# Protein content of normal mouse proximal colon [1-247 of 5946]

Whole proximal colon was taken from untreated control mice in a study of a mouse model of intestinal inflammation. Tissue was lysed in SDS, digested with LysC and trypsin, and analysed by label-free mass spectrometry. The sample includes the epithelium, goblet cells, the smooth-muscle wall and blood.

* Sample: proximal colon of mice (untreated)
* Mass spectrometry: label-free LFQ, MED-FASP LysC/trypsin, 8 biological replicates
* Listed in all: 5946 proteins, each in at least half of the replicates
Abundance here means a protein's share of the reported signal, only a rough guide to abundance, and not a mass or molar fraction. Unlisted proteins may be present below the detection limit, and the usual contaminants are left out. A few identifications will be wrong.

| Rank | Gene name | Accession | Protein name | Share (%) |
| --- | --- | --- | --- | --- |
| 1 | Krt8 | P11679 | Keratin, type II cytoskeletal 8 | 2.5 |
| 2 | Actg1 | P63260 | Actin, cytoplasmic 2 | 2.4 |
| 3 | Krt19 | P19001 | Keratin, type I cytoskeletal 19 | 1.9 |
| 4 | H3c2 | P84228 | Histone H3.2 | 1.5 |
| 5 | Ca1 | P13634 | Carbonic anhydrase 1 | 1.4 |
| 6 | H2bc4/H2bc18/H2bc9/… | Q6ZWY9 | Histone H2B type 1-C/E/G | 0.76 |
| 7 | Atp5f1b | P56480 | ATP synthase F(1) complex catalytic subunit beta, mitochondrial | 0.75 |
| 8 | Eef1a1 | P10126 | Elongation factor 1-alpha 1 | 0.69 |
| 9 | Myh11 | E9QPE7 | Myosin-11 | 0.65 |
| 10 | Hist1h2ap/Hist1h2ao/Hist1h2an/… | C0HKE9 | Histone H2A type 1-P | 0.65 |
| 11 | Alb | P07724 | Albumin | 0.65 |
| 12 | Myh9 | Q8VDD5 | Myosin-9 | 0.64 |
| 13 | Lgals4 | Q8K419 | Galectin-4 | 0.62 |
| 14 | Slc25a5 | P51881 | ADP/ATP translocase 2 | 0.62 |
| 15 | H4c1 | P62806 | Histone H4 | 0.56 |
| 16 | Hmgcs2 | P54869 | Hydroxymethylglutaryl-CoA synthase, mitochondrial | 0.55 |
| 17 | Atp5f1a | Q03265 | ATP synthase F(1) complex subunit alpha, mitochondrial | 0.51 |
| 18 | Agr2 | O88312 | Anterior gradient protein 2 homolog | 0.5 |
| 19 | Eef2 | P58252 | Elongation factor 2 | 0.47 |
| 20 | Flna | Q8BTM8 | Filamin-A | 0.45 |
| 21 | Atp1a1 | Q8VDN2 | Sodium/potassium-transporting ATPase subunit alpha-1 | 0.45 |
| 22 | Muc2 | Q80Z19 | Mucin-2 | 0.44 |
| 23 | Hsp90ab1 | P11499 | Heat shock protein HSP 90-beta | 0.44 |
| 24 | Col6a3 | E9PWQ3 | Collagen alpha-3(VI) chain | 0.42 |
| 25 | Plec | Q9QXS1 | Plectin | 0.42 |
| 26 | Prdx1 | P35700 | Peroxiredoxin-1 | 0.39 |
| 27 | Pdia3 | P27773 | Protein disulfide-isomerase A3 | 0.38 |
| 28 | Selenbp1/Selenbp2 | P17563 | Methanethiol oxidase | 0.38 |
| 29 | Tuba1b | P05213 | Tubulin alpha-1B chain | 0.37 |
| 30 | Hbb-bs | A8DUK4 | Beta-globin | 0.37 |
| 31 | Pkm | P52480 | Pyruvate kinase PKM | 0.35 |
| 32 | Hspa8 | P63017 | Heat shock cognate 71 kDa protein | 0.35 |
| 33 | H1-3 | P43277 | Histone H1.3 | 0.35 |
| 34 | Calr | P14211 | Calreticulin | 0.33 |
| 35 | Cyp2c55 | Q9D816 | Cytochrome P450 2C55 | 0.32 |
| 36 | Aldoa | P05064 | Fructose-bisphosphate aldolase A | 0.32 |
| 37 | Gfpt1 | P47856 | Glutamine--fructose-6-phosphate aminotransferase [isomerizing] 1 | 0.32 |
| 38 | Cltc | Q68FD5 | Clathrin heavy chain 1 | 0.31 |
| 39 | Ckmt1 | P30275 | Creatine kinase U-type, mitochondrial | 0.31 |
| 40 | P4hb | P09103 | Protein disulfide-isomerase | 0.31 |
| 41 | Vim | P20152 | Vimentin | 0.31 |
| 42 | Myh14 | Q6URW6 | Myosin-14 | 0.29 |
| 43 | Ahnak | E9Q616 | AHNAK nucleoprotein | 0.29 |
| 44 | Tkt | P40142 | Transketolase | 0.29 |
| 45 | Hba | P01942 | Hemoglobin subunit alpha | 0.29 |
| 46 | Hsp90b1 | P08113 | Endoplasmin | 0.29 |
| 47 | Ca2 | P00920 | Carbonic anhydrase 2 | 0.29 |
| 48 | Sptan1 | P16546 | Spectrin alpha chain, non-erythrocytic 1 | 0.27 |
| 49 | Aldh1b1 | Q9CZS1 | Aldehyde dehydrogenase X, mitochondrial | 0.27 |
| 50 | Dync1h1 | Q9JHU4 | Cytoplasmic dynein 1 heavy chain 1 | 0.26 |
| 51 | Ldha | P06151 | L-lactate dehydrogenase A chain | 0.26 |
| 52 | Aco2 | Q99KI0 | Aconitate hydratase, mitochondrial | 0.25 |
| 53 | Ethe1 | Q9DCM0 | Persulfide dioxygenase ETHE1, mitochondrial | 0.25 |
| 54 | Flnb | Q80X90 | Filamin-B | 0.25 |
| 55 | Sptbn1 | Q62261 | Spectrin beta chain, non-erythrocytic 1 | 0.24 |
| 56 | Anxa2 | P07356 | Annexin A2 | 0.24 |
| 57 | Cs | Q9CZU6 | Citrate synthase, mitochondrial | 0.24 |
| 58 | Atp1b1 | P14094 | Sodium/potassium-transporting ATPase subunit beta-1 | 0.24 |
| 59 | Actn4 | P57780 | Alpha-actinin-4 | 0.24 |
| 60 | Mtco2 | P00405 | Cytochrome c oxidase subunit 2 | 0.24 |
| 61 | Lmna | P48678 | Prelamin-A/C | 0.24 |
| 62 | Tubb4b | P68372 | Tubulin beta-4B chain | 0.23 |
| 63 | Acta2 | P62737 | Actin, aortic smooth muscle | 0.23 |
| 64 | Hspa5 | P20029 | Endoplasmic reticulum chaperone BiP | 0.23 |
| 65 | Mdh2 | P08249 | Malate dehydrogenase, mitochondrial | 0.23 |
| 66 | Maoa | Q64133 | Amine oxidase [flavin-containing] A | 0.22 |
| 67 | Ganab | Q8BHN3 | Neutral alpha-glucosidase AB | 0.22 |
| 68 | Krt7 | Q9DCV7 | Keratin, type II cytoskeletal 7 | 0.22 |
| 69 | Fcgbp | E9Q9C6 | Mucin-2 | 0.22 |
| 70 | Tpm1 | F8WID5 | Tropomyosin 1, alpha | 0.22 |
| 71 | Hadha | Q8BMS1 | Trifunctional enzyme subunit alpha, mitochondrial | 0.22 |
| 72 | Hspd1 | P63038 | 60 kDa heat shock protein, mitochondrial | 0.21 |
| 73 | Sqor | Q9R112 | Sulfide:quinone oxidoreductase, mitochondrial | 0.21 |
| 74 | Tagln | P37804 | Transgelin | 0.21 |
| 75 | Eno1 | P17182 | Alpha-enolase | 0.21 |
| 76 | Rps27a | P62983 | Ubiquitin-ribosomal protein eS31 fusion protein | 0.2 |
| 77 | Ugdh | O70475 | UDP-glucose 6-dehydrogenase | 0.2 |
| 78 | Gmds | Q8K0C9 | GDP-mannose 4,6 dehydratase | 0.2 |
| 79 | Krt18 | P05784 | Keratin, type I cytoskeletal 18 | 0.2 |
| 80 | Ywhaz | P63101 | 14-3-3 protein zeta/delta | 0.2 |
| 81 | Vcp | Q01853 | Transitional endoplasmic reticulum ATPase | 0.2 |
| 82 | S100a6 | P14069 | Protein S100-A6 | 0.2 |
| 83 | Aldh2 | P47738 | Aldehyde dehydrogenase, mitochondrial | 0.19 |
| 84 | Mvp | Q9EQK5 | Major vault protein | 0.19 |
| 85 | Gapdh | P16858 | Glyceraldehyde-3-phosphate dehydrogenase | 0.19 |
| 86 | Uqcrc1 | Q9CZ13 | Cytochrome b-c1 complex subunit 1, mitochondrial | 0.18 |
| 87 | Krt20 | Q9D312 | Keratin, type I cytoskeletal 20 | 0.18 |
| 88 | Prdx6 | O08709 | Peroxiredoxin-6 | 0.18 |
| 89 | Lgals3 | P16110 | Galectin-3 | 0.17 |
| 90 | Acsf2 | Q8VCW8 | Medium-chain acyl-CoA ligase ACSF2, mitochondrial | 0.17 |
| 91 | Hnrnpa3 | Q8BG05 | Heterogeneous nuclear ribonucleoprotein A3 | 0.17 |
| 92 | Uba1 | Q02053 | Ubiquitin-like modifier-activating enzyme 1 | 0.17 |
| 93 | Copa | Q8CIE6 | Coatomer subunit alpha | 0.17 |
| 94 | Tpi1 | P17751 | Triosephosphate isomerase | 0.17 |
| 95 | Uqcrc2 | Q9DB77 | Cytochrome b-c1 complex subunit 2, mitochondrial | 0.16 |
| 96 | Slc25a3 | Q8VEM8 | Solute carrier family 25 member 3 | 0.16 |
| 97 | Hnrnpa2b1 | O88569 | Heterogeneous nuclear ribonucleoproteins A2/B1 | 0.16 |
| 98 | Pdxdc1 | Q99K01 | Pyridoxal-dependent decarboxylase domain-containing protein 1 | 0.16 |
| 99 | Hnrnpk | P61979 | Heterogeneous nuclear ribonucleoprotein K | 0.16 |
| 100 | Phb2 | O35129 | Prohibitin-2 | 0.16 |
| 101 | Eef1g | Q9D8N0 | Elongation factor 1-gamma | 0.16 |
| 102 | Vil1 | Q62468 | Villin-1 | 0.15 |
| 103 | Gstm1 | P10649 | Glutathione S-transferase Mu 1 | 0.15 |
| 104 | Rps9 | Q6ZWN5 | Small ribosomal subunit protein uS4 | 0.15 |
| 105 | Calm3/Calm2/Calm1 | P0DP28 | Calmodulin-3 | 0.15 |
| 106 | Gstp1/Gstp2 | P19157 | Glutathione S-transferase P 1 | 0.15 |
| 107 | Phb1 | P67778 | Prohibitin 1 | 0.15 |
| 108 | Rpn1 | Q91YQ5 | Dolichyl-diphosphooligosaccharide--protein glycosyltransferase subunit 1 | 0.15 |
| 109 | Fasn | P19096 | Fatty acid synthase | 0.15 |
| 110 | Col6a1 | Q04857 | Collagen alpha-1(VI) chain | 0.14 |
| 111 | Rrbp1 | Q99PL5 | Ribosome-binding protein 1 | 0.14 |
| 112 | Vcl | Q64727 | Vinculin | 0.14 |
| 113 | Ogdh | Q60597 | 2-oxoglutarate dehydrogenase complex component E1 | 0.14 |
| 114 | Eif4a1 | P60843 | Eukaryotic initiation factor 4A-I | 0.14 |
| 115 | Ugt1a7 | Q6ZQM8 | UDP-glucuronosyltransferase 1A7 | 0.14 |
| 116 | Iqgap1 | Q9JKF1 | Ras GTPase-activating-like protein IQGAP1 | 0.14 |
| 117 | Dstn | Q9R0P5 | Destrin | 0.14 |
| 118 | Rps2 | P25444 | Small ribosomal subunit protein uS5 | 0.14 |
| 119 | Etfa | Q99LC5 | Electron transfer flavoprotein subunit alpha, mitochondrial | 0.14 |
| 120 | Taldo1 | Q93092 | Transaldolase | 0.14 |
| 121 | Acaa2 | Q8BWT1 | 3-ketoacyl-CoA thiolase, mitochondrial | 0.14 |
| 122 | Cdh17 | Q9R100 | Cadherin-17 | 0.14 |
| 123 | Vars1 | Q9Z1Q9 | Valine--tRNA ligase | 0.14 |
| 124 | Ezr | P26040 | Ezrin | 0.13 |
| 125 | Pgd | Q9DCD0 | 6-phosphogluconate dehydrogenase, decarboxylating | 0.13 |
| 126 | Pgk1 | P09411 | Phosphoglycerate kinase 1 | 0.13 |
| 127 | Hspa9 | P38647 | Stress-70 protein, mitochondrial | 0.13 |
| 128 | B4galnt2 | Q09199 | Beta-1,4 N-acetylgalactosaminyltransferase 2 | 0.13 |
| 129 | Rpl4 | Q9D8E6 | Large ribosomal subunit protein uL4 | 0.13 |
| 130 | Rps4x | P62702 | Small ribosomal subunit protein eS4 | 0.13 |
| 131 | Rpsa | P14206 | Small ribosomal subunit protein uS2 | 0.13 |
| 132 | Ctnna1 | P26231 | Catenin alpha-1 | 0.13 |
| 133 | Tln1 | P26039 | Talin-1 | 0.12 |
| 134 | Rps3 | P62908 | Small ribosomal subunit protein uS3 | 0.12 |
| 135 | Rpl13 | P47963 | Large ribosomal subunit protein eL13 | 0.12 |
| 136 | Gsto1 | O09131 | Glutathione S-transferase omega-1 | 0.12 |
| 137 | Acads | Q07417 | Short-chain specific acyl-CoA dehydrogenase, mitochondrial | 0.12 |
| 138 | Gdi2 | Q61598 | Rab GDP dissociation inhibitor beta | 0.12 |
| 139 | Akr1c13 | Q8VC28 | Aldo-keto reductase family 1 member C13 | 0.12 |
| 140 | Got2 | P05202 | Aspartate aminotransferase, mitochondrial | 0.12 |
| 141 | Hnrnpu | Q8VEK3 | Heterogeneous nuclear ribonucleoprotein U | 0.12 |
| 142 | Pdia4 | P08003 | Protein disulfide-isomerase A4 | 0.12 |
| 143 | Clca1 | Q9D7Z6 | Calcium-activated chloride channel regulator 1 | 0.12 |
| 144 | Gpi | P06745 | Glucose-6-phosphate isomerase | 0.12 |
| 145 | Copg1 | Q9QZE5 | Coatomer subunit gamma-1 | 0.11 |
| 146 | Atp2a3 | Q64518 | Sarcoplasmic/endoplasmic reticulum calcium ATPase 3 | 0.11 |
| 147 | Rps3a | P97351 | Small ribosomal subunit protein eS1 | 0.11 |
| 148 | Hnrnpm | Q9D0E1 | Heterogeneous nuclear ribonucleoprotein M | 0.11 |
| 149 | Gm20390 | E9PZF0 | Nucleoside diphosphate kinase | 0.11 |
| 150 | Hspg2 | E9PZ16 | Basement membrane-specific heparan sulfate proteoglycan core protein | 0.11 |
| 151 | Jup | Q02257 | Junction plakoglobin | 0.11 |
| 152 | Anxa4 | P97429 | Annexin A4 | 0.11 |
| 153 | Acly | Q3V117 | ATP-citrate synthase | 0.11 |
| 154 | Eif3a | P23116 | Eukaryotic translation initiation factor 3 subunit A | 0.11 |
| 155 | Serpinb1a | Q9D154 | Leukocyte elastase inhibitor A | 0.11 |
| 156 | Rpn2 | Q9DBG6 | Dolichyl-diphosphooligosaccharide--protein glycosyltransferase subunit 2 | 0.11 |
| 157 | Sdha | Q8K2B3 | Succinate dehydrogenase [ubiquinone] flavoprotein subunit, mitochondrial | 0.11 |
| 158 | Hadh | Q61425 | Hydroxyacyl-coenzyme A dehydrogenase, mitochondrial | 0.11 |
| 159 | Gne | Q91WG8 | Bifunctional UDP-N-acetylglucosamine 2-epimerase/N-acetylmannosamine kinase | 0.11 |
| 160 | Cbr1 | P48758 | Carbonyl reductase [NADPH] 1 | 0.11 |
| 161 | Cmpk1 | Q9DBP5 | UMP-CMP kinase | 0.11 |
| 162 | Dsp | E9Q557 | Desmoplakin | 0.1 |
| 163 | Tufm | Q8BFR5 | Elongation factor Tu, mitochondrial | 0.1 |
| 164 | Ahcy | P50247 | Adenosylhomocysteinase | 0.1 |
| 165 | Atp5po | Q9DB20 | ATP synthase peripheral stalk subunit OSCP, mitochondrial | 0.1 |
| 166 | Anxa5 | P48036 | Annexin A5 | 0.1 |
| 167 | Cyb5r3 | Q9DCN2 | NADH-cytochrome b5 reductase 3 | 0.1 |
| 168 | Rpl18 | P35980 | Large ribosomal subunit protein eL18 | 0.1 |
| 169 | Rplp0 | P14869 | Large ribosomal subunit protein uL10 | 0.1 |
| 170 | Idh2 | P54071 | Isocitrate dehydrogenase [NADP], mitochondrial | 0.1 |
| 171 | Uqcrq | Q9CQ69 | Cytochrome b-c1 complex subunit 8 | 0.1 |
| 172 | Txndc5 | Q91W90 | Thioredoxin domain-containing protein 5 | 0.099 |
| 173 | Mdh1 | P14152 | Malate dehydrogenase, cytoplasmic | 0.099 |
| 174 | Ctnnb1 | Q02248 | Catenin beta-1 | 0.099 |
| 175 | Hsp90aa1 | P07901 | Heat shock protein HSP 90-alpha | 0.099 |
| 176 | Gsn | P13020 | Gelsolin | 0.099 |
| 177 | Atp5f1c | Q91VR2 | ATP synthase F(1) complex subunit gamma, mitochondrial | 0.099 |
| 178 | Rps5 | P97461 | Small ribosomal subunit protein uS7 | 0.098 |
| 179 | Pfn1 | P62962 | Profilin-1 | 0.098 |
| 180 | Rpl3 | P27659 | Large ribosomal subunit protein uL3 | 0.098 |
| 181 | Ddost | O54734 | Dolichyl-diphosphooligosaccharide--protein glycosyltransferase 48 kDa subunit | 0.098 |
| 182 | Cox4i1 | P19783 | Cytochrome c oxidase subunit 4 isoform 1, mitochondrial | 0.098 |
| 183 | Arf4 | P61750 | ADP-ribosylation factor 4 | 0.097 |
| 184 | Rpl8 | P62918 | Large ribosomal subunit protein uL2 | 0.096 |
| 185 | Hdlbp | Q8VDJ3 | Vigilin | 0.095 |
| 186 | Actr3 | Q99JY9 | Actin-related protein 3 | 0.095 |
| 187 | Copb1 | Q9JIF7 | Coatomer subunit beta | 0.094 |
| 188 | Hk1 | P17710 | Hexokinase-1 | 0.094 |
| 189 | Canx | P35564 | Calnexin | 0.094 |
| 190 | Tst | P52196 | Thiosulfate sulfurtransferase | 0.094 |
| 191 | Cfl1 | P18760 | Cofilin-1 | 0.094 |
| 192 | Pdia6 | Q922R8 | Protein disulfide-isomerase A6 | 0.094 |
| 193 | Arf1 | P84078 | ADP-ribosylation factor 1 | 0.094 |
| 194 | Uqcrfs1 | Q9CR68 | Cytochrome b-c1 complex subunit Rieske, mitochondrial | 0.094 |
| 195 | Dpysl2 | O08553 | Dihydropyrimidinase-related protein 2 | 0.093 |
| 196 | Vdac1 | Q60932 | Non-selective voltage-gated ion channel VDAC1 | 0.093 |
| 197 | Gale | Q8R059 | UDP-glucose 4-epimerase | 0.093 |
| 198 | Golm1 | Q91XA2 | Golgi membrane protein 1 | 0.092 |
| 199 | Aldh1a1 | P24549 | Aldehyde dehydrogenase 1A1 | 0.092 |
| 200 | Cyp2c65 | Q148B1 | unspecific monooxygenase | 0.092 |
| 201 | Rps6 | P62754 | Small ribosomal subunit protein eS6 | 0.092 |
| 202 | Postn | Q62009 | Periostin | 0.092 |
| 203 | Ddx39b | Q9Z1N5 | Spliceosome RNA helicase Ddx39b | 0.092 |
| 204 | Tpm3 | P21107 | Tropomyosin alpha-3 chain | 0.091 |
| 205 | Col6a2 | Q02788 | Collagen alpha-2(VI) chain | 0.09 |
| 206 | Sec31a | Q3UPL0 | Protein transport protein Sec31A | 0.09 |
| 207 | Snd1 | Q78PY7 | Staphylococcal nuclease domain-containing protein 1 | 0.09 |
| 208 | Cyc1 | Q9D0M3 | Cytochrome c1, heme protein, mitochondrial | 0.089 |
| 209 | Cox6c | Q9CPQ1 | Cytochrome c oxidase subunit 6C | 0.089 |
| 210 | Wdr1 | O88342 | WD repeat-containing protein 1 | 0.088 |
| 211 | Rps18 | P62270 | Small ribosomal subunit protein uS13 | 0.088 |
| 212 | Glud1 | P26443 | Glutamate dehydrogenase 1, mitochondrial | 0.088 |
| 213 | Hadhb | Q99JY0 | Trifunctional enzyme subunit beta, mitochondrial | 0.088 |
| 214 | Copb2 | O55029 | Coatomer subunit beta' | 0.087 |
| 215 | Etfb | Q9DCW4 | Electron transfer flavoprotein subunit beta | 0.087 |
| 216 | Txn | P10639 | Thioredoxin | 0.086 |
| 217 | Actn1 | Q7TPR4 | Alpha-actinin-1 | 0.086 |
| 218 | Sult1a1 | E9QNL5 | Sulfotransferase | 0.086 |
| 219 | Ap1b1 | O35643 | AP-1 complex subunit beta-1 | 0.086 |
| 220 | Sfn | O70456 | 14-3-3 protein sigma | 0.086 |
| 221 | Suclg2 | Q9Z2I8 | Succinate--CoA ligase [GDP-forming] subunit beta, mitochondrial | 0.085 |
| 222 | Rpl7 | P14148 | Large ribosomal subunit protein uL30 | 0.085 |
| 223 | Epcam | Q99JW5 | Epithelial cell adhesion molecule | 0.085 |
| 224 | Des | P31001 | Desmin | 0.085 |
| 225 | Kpnb1 | P70168 | Importin subunit beta-1 | 0.085 |
| 226 | Rpl6 | P47911 | Large ribosomal subunit protein eL6 | 0.084 |
| 227 | Myl6 | Q60605 | Myosin light polypeptide 6 | 0.083 |
| 228 | Hmgb1 | P63158 | High mobility group protein B1 | 0.083 |
| 229 | Hyou1 | Q9JKR6 | Hypoxia up-regulated protein 1 | 0.083 |
| 230 | Ces2c | Q91WG0 | Acylcarnitine hydrolase | 0.083 |
| 231 | Ndufs1 | Q91VD9 | NADH-ubiquinone oxidoreductase 75 kDa subunit, mitochondrial | 0.083 |
| 232 | Acadvl | P50544 | Very long-chain specific acyl-CoA dehydrogenase, mitochondrial | 0.083 |
| 233 | Cct3 | P80318 | T-complex protein 1 subunit gamma | 0.083 |
| 234 | Rack1 | P68040 | Small ribosomal subunit protein RACK1 | 0.082 |
| 235 | Nans | Q99J77 | N-acetylneuraminate-9-phosphate synthase | 0.082 |
| 236 | Ywhae | P62259 | 14-3-3 protein epsilon | 0.082 |
| 237 | Psma1 | Q9R1P4 | Proteasome subunit alpha type-1 | 0.082 |
| 238 | Rps20 | P60867 | Small ribosomal subunit protein uS10 | 0.082 |
| 239 | Tf | Q921I1 | Serotransferrin | 0.082 |
| 240 | Tmt1b | Q9DD20 | Thiol S-methyltransferase TMT1B | 0.081 |
| 241 | Slc25a24 | Q8BMD8 | Mitochondrial adenyl nucleotide antiporter SLC25A24 | 0.081 |
| 242 | Pgam1 | Q9DBJ1 | Phosphoglycerate mutase 1 | 0.081 |
| 243 | Rps26 | P62855 | Small ribosomal subunit protein eS26 | 0.081 |
| 244 | Sfpq | Q8VIJ6 | Splicing factor, proline- and glutamine-rich | 0.08 |
| 245 | Cavin1 | O54724 | Caveolae-associated protein 1 | 0.08 |
| 246 | Vdac2 | Q60930 | Non-selective voltage-gated ion channel VDAC2 | 0.08 |
| 247 | Ctnnd1 | P30999 | Catenin delta-1 | 0.08 |

Carbonic anhydrase 1 and the ketogenic enzyme HMG-CoA synthase 2 rank among the most abundant proteins; colonocytes use short-chain fatty acids from gut bacteria as fuel and turn part of them into ketone bodies. Goblet-cell proteins such as mucin-2 and AGR2 are also prominent, and albumin, haemoglobin and smooth-muscle myosin-11 reflect blood and the muscle wall.